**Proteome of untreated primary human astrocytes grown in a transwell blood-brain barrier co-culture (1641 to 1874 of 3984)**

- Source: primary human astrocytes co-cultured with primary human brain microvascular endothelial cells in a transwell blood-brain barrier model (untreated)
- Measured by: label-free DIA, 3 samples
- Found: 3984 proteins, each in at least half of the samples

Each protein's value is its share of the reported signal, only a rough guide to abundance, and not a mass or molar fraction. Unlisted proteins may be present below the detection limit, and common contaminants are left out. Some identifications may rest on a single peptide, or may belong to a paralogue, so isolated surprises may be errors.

- SCFD1 (Sec1 family domain-containing protein 1) [Q8WVM8] [82 ppm]
- NUDT11 (Diphosphoinositol polyphosphate phosphohydrolase 3-beta) [Q96G61] [82 ppm]
- RCN2 (Reticulocalbin-2) [Q14257] [82 ppm]
- KHDRBS1 (KH domain-containing, RNA-binding, signal transduction-associated protein 1) [Q07666] [82 ppm]
- PSMB3 (Proteasome subunit beta type-3) [P49720] [82 ppm]
- TPBG (Trophoblast glycoprotein) [Q13641] [82 ppm]
- TXNL1 (Thioredoxin-like protein 1) [O43396] [81 ppm]
- RABGGTA (Geranylgeranyl transferase type-2 subunit alpha) [Q92696] [81 ppm]
- CDK1 (Cyclin-dependent kinase 1) [P06493] [81 ppm]
- PIGT (GPI-anchor transamidase component PIGT) [Q969N2] [81 ppm]
- KIFBP (KIF-binding protein) [Q96EK5] [81 ppm]
- RANBP2 (E3 SUMO-protein ligase RanBP2) [P49792] [81 ppm]
- RPE (Ribulose-phosphate 3-epimerase) [Q96AT9] [81 ppm]
- ARF5 (ADP-ribosylation factor 5) [P84085] [81 ppm]
- TIGAR (Fructose-2,6-bisphosphatase TIGAR) [Q9NQ88] [81 ppm]
- TUBG1/TUBG2 (Tubulin gamma-1 chain) [P23258] [81 ppm]
- ARHGAP17 (Rho GTPase-activating protein 17) [Q68EM7] [81 ppm]
- TMED5 (Transmembrane emp24 domain-containing protein 5) [Q9Y3A6] [81 ppm]
- PLXNB2 (Plexin-B2) [O15031] [81 ppm]
- STAU1 (Double-stranded RNA-binding protein Staufen homolog 1) [O95793] [81 ppm]
- HEXA (Beta-hexosaminidase subunit alpha) [P06865] [81 ppm]
- AGPS (Alkyldihydroxyacetonephosphate synthase, peroxisomal) [O00116] [81 ppm]
- SUMF2 (Inactive C-alpha-formylglycine-generating enzyme 2) [Q8NBJ7] [80 ppm]
- UCHL5 (Ubiquitin carboxyl-terminal hydrolase isozyme L5) [Q9Y5K5] [80 ppm]
- ACSL4 (Long-chain-fatty-acid--CoA ligase 4) [O60488] [80 ppm]
- HSDL2 (Hydroxysteroid dehydrogenase-like protein 2) [Q6YN16] [80 ppm]
- LAS1L (Ribosomal biogenesis protein LAS1L) [Q9Y4W2] [80 ppm]
- UQCC1 (Ubiquinol-cytochrome c reductase complex assembly factor 1) [Q9NVA1] [80 ppm]
- DDRGK1 (DDRGK domain-containing protein 1) [Q96HY6] [80 ppm]
- SNX17 (Sorting nexin-17) [Q15036] [80 ppm]
- ERO1A (ERO1-like protein alpha) [Q96HE7] [80 ppm]
- HSDL1 (Inactive hydroxysteroid dehydrogenase-like protein 1) [Q3SXM5] [79 ppm]
- WASF2 (Actin-binding protein WASF2) [Q9Y6W5] [79 ppm]
- ELOC (Elongin-C) [Q15369] [79 ppm]
- HMBS (Porphobilinogen deaminase) [P08397] [79 ppm]
- UBE2R2 (Ubiquitin-conjugating enzyme E2 R2) [Q712K3] [79 ppm]
- PCYT2 (Ethanolamine-phosphate cytidylyltransferase) [Q99447] [79 ppm]
- PPP2CB (Serine/threonine-protein phosphatase 2A catalytic subunit beta isoform) [P62714] [79 ppm]
- PPT1 (Palmitoyl-protein thioesterase 1) [P50897] [79 ppm]
- PSMG1 (Proteasome assembly chaperone 1) [O95456] [79 ppm]
- CSTF2 (Cleavage stimulation factor subunit 2) [P33240] [79 ppm]
- TCERG1 (Transcription elongation regulator 1) [O14776] [79 ppm]
- PARVA (Alpha-parvin) [Q9NVD7] [79 ppm]
- MRPL19 (Large ribosomal subunit protein bL19m) [P49406] [79 ppm]
- PTBP2 (Polypyrimidine tract-binding protein 2) [Q9UKA9] [79 ppm]
- DHX30 (ATP-dependent RNA helicase DHX30) [Q7L2E3] [79 ppm]
- NDUFA2 (NADH dehydrogenase [ubiquinone] 1 alpha subcomplex subunit 2) [O43678] [79 ppm]
- PFKL (ATP-dependent 6-phosphofructokinase, liver type) [P17858] [79 ppm]
- RAB33A/RAB33B (Ras-related protein Rab-33A) [Q14088] [79 ppm]
- GFM1 (Elongation factor G, mitochondrial) [Q96RP9] [79 ppm]
- ENDOD1 (Endonuclease domain-containing 1 protein) [O94919] [78 ppm]
- MFSD1 (Lysosomal dipeptide transporter MFSD1) [Q9H3U5] [78 ppm]
- MRPS23 (Small ribosomal subunit protein mS23) [Q9Y3D9] [78 ppm]
- PRPF6 (Pre-mRNA-processing factor 6) [O94906] [78 ppm]
- TXNDC9 (Thioredoxin domain-containing protein 9) [O14530] [78 ppm]
- MAP2K3 (Dual specificity mitogen-activated protein kinase kinase 3) [P46734] [78 ppm]
- MCU (Calcium uniporter protein, mitochondrial) [Q8NE86] [78 ppm]
- DDX27 (Probable ATP-dependent RNA helicase DDX27) [Q96GQ7] [78 ppm]
- COL18A1 (Collagen alpha-1(XVIII) chain) [P39060] [78 ppm]
- DOCK6 (Dedicator of cytokinesis protein 6) [Q96HP0] [78 ppm]
- UBE2A (Ubiquitin-conjugating enzyme E2 A) [P49459] [78 ppm]
- ERI1 (3'-5' exoribonuclease 1) [Q8IV48] [78 ppm]
- SYNJ2BP (Synaptojanin-2-binding protein) [P57105] [77 ppm]
- CRKL (Crk-like protein) [P46109] [77 ppm]
- TCIRG1 (V-type proton ATPase 116 kDa subunit a 3) [Q13488] [77 ppm]
- CCDC50 (Coiled-coil domain-containing protein 50) [Q8IVM0] [77 ppm]
- TOP2B (DNA topoisomerase 2-beta) [Q02880] [77 ppm]
- PRPSAP2 (Phosphoribosyl pyrophosphate synthase-associated protein 2) [O60256] [77 ppm]
- TPR (Nucleoprotein TPR) [P12270] [77 ppm]
- DRG1 (Developmentally-regulated GTP-binding protein 1) [Q9Y295] [77 ppm]
- CTSL (Procathepsin L) [P07711] [77 ppm]
- THOP1 (Thimet oligopeptidase) [P52888] [77 ppm]
- CHMP2B (Charged multivesicular body protein 2b) [Q9UQN3] [77 ppm]
- PRKAR1A (cAMP-dependent protein kinase type I-alpha regulatory subunit) [P10644] [77 ppm]
- COX20 (Cytochrome c oxidase assembly protein COX20, mitochondrial) [Q5RI15] [77 ppm]
- UBE2L3 (Ubiquitin-conjugating enzyme E2 L3) [P68036] [77 ppm]
- PLCG1 (1-phosphatidylinositol 4,5-bisphosphate phosphodiesterase gamma-1) [P19174] [77 ppm]
- STIM1 (Stromal interaction molecule 1) [Q13586] [77 ppm]
- IST1 (IST1 homolog) [P53990] [77 ppm]
- ESYT2 (Extended synaptotagmin-2) [A0FGR8] [77 ppm]
- DNASE2 (Deoxyribonuclease-2-alpha) [O00115] [76 ppm]
- KIF1A (Kinesin-like protein KIF1A) [Q12756] [76 ppm]
- TMED4 (Transmembrane emp24 domain-containing protein 4) [Q7Z7H5] [76 ppm]
- CD2AP (CD2-associated protein) [Q9Y5K6] [76 ppm]
- GFPT1 (Glutamine--fructose-6-phosphate aminotransferase [isomerizing] 1) [Q06210] [76 ppm]
- SRPRA (Signal recognition particle receptor subunit alpha) [P08240] [76 ppm]
- PNPO (Pyridoxine-5'-phosphate oxidase) [Q9NVS9] [76 ppm]
- FHL1 (Four and a half LIM domains protein 1) [Q13642] [76 ppm]
- ATP1B1 (Sodium/potassium-transporting ATPase subunit beta-1) [P05026] [76 ppm]
- STEAP3 (Metalloreductase STEAP3) [Q658P3] [76 ppm]
- EEF1A2 (Elongation factor 1-alpha 2) [Q05639] [76 ppm]
- PPP4C (Serine/threonine-protein phosphatase 4 catalytic subunit) [P60510] [76 ppm]
- SYNGR2 (Synaptogyrin-2) [O43760] [76 ppm]
- MCM6 (DNA replication licensing factor MCM6) [Q14566] [76 ppm]
- GNPDA2 (Glucosamine-6-phosphate deaminase 2) [Q8TDQ7] [76 ppm]
- SPCS1 (Signal peptidase complex subunit 1) [Q9Y6A9] [75 ppm]
- POLR2E (DNA-directed RNA polymerases I, II, and III subunit RPABC1) [P19388] [75 ppm]
- LSM6 (U6 snRNA-associated Sm-like protein LSm6) [P62312] [75 ppm]
- CPD (Carboxypeptidase D) [O75976] [75 ppm]
- UBA3 (NEDD8-activating enzyme E1 catalytic subunit) [Q8TBC4] [75 ppm]
- SNRNP40 (U5 small nuclear ribonucleoprotein 40 kDa protein) [Q96DI7] [75 ppm]
- LZIC (Protein LZIC) [Q8WZA0] [75 ppm]
- RTN1 (Reticulon-1) [Q16799] [75 ppm]
- PLSCR3 (Phospholipid scramblase 3) [Q9NRY6] [75 ppm]
- PIN1 (Peptidyl-prolyl cis-trans isomerase NIMA-interacting 1) [Q13526] [75 ppm]
- ROCK2 (Rho-associated protein kinase 2) [O75116] [75 ppm]
- CLU (Clusterin) [P10909] [75 ppm]
- SRPK2 (SRSF protein kinase 2) [P78362] [75 ppm]
- PGAM5 (Serine/threonine-protein phosphatase PGAM5, mitochondrial) [Q96HS1] [75 ppm]
- FAM3C (Protein FAM3C) [Q92520] [75 ppm]
- VWA5A (von Willebrand factor A domain-containing protein 5A) [O00534] [74 ppm]
- TIMP1 (Metalloproteinase inhibitor 1) [P01033] [74 ppm]
- SRP54 (Signal recognition particle subunit SRP54) [P61011] [74 ppm]
- COL4A1 (Collagen alpha-1(IV) chain) [P02462] [74 ppm]
- KIF2A (Kinesin-like protein KIF2A) [O00139] [74 ppm]
- BDH2 (Dehydrogenase/reductase SDR family member 6) [Q9BUT1] [74 ppm]
- UNC45A (Protein unc-45 homolog A) [Q9H3U1] [74 ppm]
- JAM3 (Junctional adhesion molecule C) [Q9BX67] [74 ppm]
- GJA8 (Gap junction alpha-8 protein) [P48165] [74 ppm]
- NECTIN2 (Nectin-2) [Q92692] [74 ppm]
- DARS2 (Aspartate--tRNA ligase, mitochondrial) [Q6PI48] [74 ppm]
- LSM2 (U6 snRNA-associated Sm-like protein LSm2) [Q9Y333] [74 ppm]
- NUP43 (Nucleoporin Nup43) [Q8NFH3] [74 ppm]
- ITGB3 (Integrin beta-3) [P05106] [74 ppm]
- ASPM (Abnormal spindle-like microcephaly-associated protein) [Q8IZT6] [74 ppm]
- PHPT1 (14 kDa phosphohistidine phosphatase) [Q9NRX4] [74 ppm]
- FADS2 (Acyl-CoA 6-desaturase) [O95864] [73 ppm]
- ZC3HAV1 (Zinc finger CCCH-type antiviral protein 1) [Q7Z2W4] [73 ppm]
- WLS (Protein wntless homolog) [Q5T9L3] [73 ppm]
- COPS3 (COP9 signalosome complex subunit 3) [Q9UNS2] [73 ppm]
- RAE1 (mRNA export factor RAE1) [P78406] [73 ppm]
- PDLIM2 (PDZ and LIM domain protein 2) [Q96JY6] [73 ppm]
- SPTLC2 (Serine palmitoyltransferase 2) [O15270] [73 ppm]
- LRP10 (Low-density lipoprotein receptor-related protein 10) [Q7Z4F1] [73 ppm]
- LYPLA1 (Acyl-protein thioesterase 1) [O75608] [73 ppm]
- EMG1 (Ribosomal RNA small subunit methyltransferase NEP1) [Q92979] [73 ppm]
- VCAN (Versican core protein) [P13611] [73 ppm]
- HMOX1 (Heme oxygenase 1) [P09601] [73 ppm]
- CD2BP2 (CD2 antigen cytoplasmic tail-binding protein 2) [O95400] [73 ppm]
- COPS7B (COP9 signalosome complex subunit 7b) [Q9H9Q2] [73 ppm]
- PPP2R5E (Serine/threonine-protein phosphatase 2A 56 kDa regulatory subunit epsilon isoform) [Q16537] [73 ppm]
- CDK6 (Cyclin-dependent kinase 6) [Q00534] [73 ppm]
- MRPL15 (Large ribosomal subunit protein uL15m) [Q9P015] [73 ppm]
- POFUT2 (GDP-fucose protein O-fucosyltransferase 2) [Q9Y2G5] [73 ppm]
- MCAM (Cell surface glycoprotein MUC18) [P43121] [73 ppm]
- SMPD1 (Sphingomyelin phosphodiesterase) [P17405] [73 ppm]
- DOCK7 (Dedicator of cytokinesis protein 7) [Q96N67] [73 ppm]
- METTL26 (Methyltransferase-like 26) [Q96S19] [73 ppm]
- LSM1 (U6 snRNA-associated Sm-like protein LSm1) [O15116] [72 ppm]
- GYG1 (Glycogenin-1) [P46976] [72 ppm]
- MRPL23 (Large ribosomal subunit protein uL23m) [Q16540] [72 ppm]
- DLG1 (Disks large homolog 1) [Q12959] [72 ppm]
- LOX (Protein-lysine 6-oxidase) [P28300] [72 ppm]
- HEXB (Beta-hexosaminidase subunit beta) [P07686] [72 ppm]
- TMEM230 (Transmembrane protein 230) [Q96A57] [72 ppm]
- PPP6C (Serine/threonine-protein phosphatase 6 catalytic subunit) [O00743] [72 ppm]
- PADI2 (Protein-arginine deiminase type-2) [Q9Y2J8] [72 ppm]
- NUBP2 (Cytosolic Fe-S cluster assembly factor NUBP2) [Q9Y5Y2] [72 ppm]
- MTX1 (Metaxin-1) [Q13505] [72 ppm]
- RAP2B (Ras-related protein Rap-2b) [P61225] [72 ppm]
- RPF2 (Ribosome production factor 2 homolog) [Q9H7B2] [72 ppm]
- HPRT1 (Hypoxanthine-guanine phosphoribosyltransferase) [P00492] [71 ppm]
- DDX46 (Probable ATP-dependent RNA helicase DDX46) [Q7L014] [71 ppm]
- CYB5A (Cytochrome b5) [P00167] [71 ppm]
- MCRIP1 (Mapk-regulated corepressor-interacting protein 1) [C9JLW8] [71 ppm]
- DNM3 (Dynamin-3) [Q9UQ16] [71 ppm]
- SCARB1 (Scavenger receptor class B member 1) [Q8WTV0] [71 ppm]
- CCDC6 (Coiled-coil domain-containing protein 6) [Q16204] [71 ppm]
- PIP4K2A (Phosphatidylinositol 5-phosphate 4-kinase type-2 alpha) [P48426] [71 ppm]
- SACM1L (Phosphatidylinositol-3-phosphatase SAC1) [Q9NTJ5] [71 ppm]
- MRPL37 (Large ribosomal subunit protein mL37) [Q9BZE1] [71 ppm]
- RBM3 (RNA-binding protein 3) [P98179] [71 ppm]
- UQCRH (Cytochrome b-c1 complex subunit 6, mitochondrial) [P07919] [71 ppm]
- APLP2 (Amyloid beta precursor like protein 2) [Q06481] [71 ppm]
- SYAP1 (Synapse-associated protein 1) [Q96A49] [71 ppm]
- SPAG9 (C-Jun-amino-terminal kinase-interacting protein 4) [O60271] [71 ppm]
- PRKAA1 (5'-AMP-activated protein kinase catalytic subunit alpha-1) [Q13131] [71 ppm]
- DPP9 (Dipeptidyl peptidase 9) [Q86TI2] [70 ppm]
- TIAL1 (Nucleolysin TIAR) [Q01085] [70 ppm]
- FTSJ3 (pre-rRNA 2'-O-ribose RNA methyltransferase FTSJ3) [Q8IY81] [70 ppm]
- HLA-DRA (HLA class II histocompatibility antigen, DR alpha chain) [P01903] [70 ppm]
- MAN2A1 (Alpha-mannosidase 2) [Q16706] [70 ppm]
- OSBPL9 (Oxysterol-binding protein-related protein 9) [Q96SU4] [70 ppm]
- ITM2C (Integral membrane protein 2C) [Q9NQX7] [70 ppm]
- NAE1 (NEDD8-activating enzyme E1 regulatory subunit) [Q13564] [70 ppm]
- AK4 (Adenylate kinase 4, mitochondrial) [P27144] [70 ppm]
- EMC2 (ER membrane protein complex subunit 2) [Q15006] [70 ppm]
- UBQLN2 (Ubiquilin-2) [Q9UHD9] [70 ppm]
- UMPS (Uridine 5'-monophosphate synthase) [P11172] [70 ppm]
- SRR (Serine racemase) [Q9GZT4] [70 ppm]
- SMAP (Small acidic protein) [O00193] [70 ppm]
- NCBP2 (Nuclear cap-binding protein subunit 2) [P52298] [70 ppm]
- STAT2 (Signal transducer and activator of transcription 2) [P52630] [70 ppm]
- DCTPP1 (dCTP pyrophosphatase 1) [Q9H773] [70 ppm]
- PTPN12 (Tyrosine-protein phosphatase non-receptor type 12) [Q05209] [70 ppm]
- SYNM (Synemin) [O15061] [70 ppm]
- EBNA1BP2 (Probable rRNA-processing protein EBP2) [Q99848] [70 ppm]
- VPS52 (Vacuolar protein sorting-associated protein 52 homolog) [Q8N1B4] [70 ppm]
- TAF15 (TATA-binding protein-associated factor 2N) [Q92804] [70 ppm]
- GTF2F1 (General transcription factor IIF subunit 1) [P35269] [69 ppm]
- CTSZ (Cathepsin Z) [Q9UBR2] [69 ppm]
- CLUH (Clustered mitochondria protein homolog) [O75153] [69 ppm]
- NDUFS8 (NADH dehydrogenase [ubiquinone] iron-sulfur protein 8, mitochondrial) [O00217] [69 ppm]
- APOO (MICOS complex subunit MIC26) [Q9BUR5] [69 ppm]
- ZNF185 (Zinc finger protein 185) [O15231] [69 ppm]
- ADPGK (ADP-dependent glucokinase) [Q9BRR6] [69 ppm]
- USP9X (Ubiquitin carboxyl-terminal hydrolase 9X) [Q93008] [69 ppm]
- ATP6V1F (V-type proton ATPase subunit F) [Q16864] [69 ppm]
- MRPL21 (Large ribosomal subunit protein bL21m) [Q7Z2W9] [69 ppm]
- MRI1 (Methylthioribose-1-phosphate isomerase) [Q9BV20] [69 ppm]
- SIGMAR1 (Sigma non-opioid intracellular receptor 1) [Q99720] [69 ppm]
- ANPEP (Aminopeptidase N) [P15144] [69 ppm]
- LNPK (Endoplasmic reticulum junction formation protein lunapark) [Q9C0E8] [69 ppm]
- UBTF (Nucleolar transcription factor 1) [P17480] [69 ppm]
- NF2 (Merlin) [P35240] [68 ppm]
- TST (Thiosulfate sulfurtransferase) [Q16762] [68 ppm]
- MRPL4 (Large ribosomal subunit protein uL4m) [Q9BYD3] [68 ppm]
- ARHGEF1 (Rho guanine nucleotide exchange factor 1) [Q92888] [68 ppm]
- TM9SF2 (Transmembrane 9 superfamily member 2) [Q99805] [68 ppm]
- GNG10/DNAJC25 (Guanine nucleotide-binding protein G(I)/G(S)/G(O) subunit gamma-10) [P50151] [68 ppm]
- EXOC1 (Exocyst complex component 1) [Q9NV70] [68 ppm]
- MRPL47 (Large ribosomal subunit protein uL29m) [Q9HD33] [68 ppm]
- EXOC4 (Exocyst complex component 4) [Q96A65] [68 ppm]
- LMAN1 (Protein ERGIC-53) [P49257] [68 ppm]
- GMDS (GDP-mannose 4,6 dehydratase) [O60547] [68 ppm]
- CTNNBL1 (Beta-catenin-like protein 1) [Q8WYA6] [68 ppm]
- CSNK1A1 (Casein kinase I isoform alpha) [P48729] [67 ppm]
- GTF2I (General transcription factor II-I) [P78347] [67 ppm]
- MGST2 (Microsomal glutathione S-transferase 2) [Q99735] [67 ppm]
- TPCN1 (Two pore channel protein 1) [Q9ULQ1] [67 ppm]
- FH (Fumarate hydratase, mitochondrial) [P07954] [67 ppm]
- PHF5A (PHD finger-like domain-containing protein 5A) [Q7RTV0] [67 ppm]
- PEF1 (Peflin) [Q9UBV8] [67 ppm]
- EXOC7 (Exocyst complex component 7) [Q9UPT5] [67 ppm]